**vapa VAMP (vesicle-associated membrane protein)-associated protein A, Danio rerio**

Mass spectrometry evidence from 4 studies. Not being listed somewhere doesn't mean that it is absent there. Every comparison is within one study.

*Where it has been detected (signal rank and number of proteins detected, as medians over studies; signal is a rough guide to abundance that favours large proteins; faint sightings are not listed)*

* embryo; no. 790 of 7700 (1 study)
* liver; no. 1300 of 5200 (1 study)
* atrium; no. 1400 of 5300 (1 study)
* ventricle; no. 1600 of 5000 (1 study)
* sperm; no. 1700 of 4700 (1 study)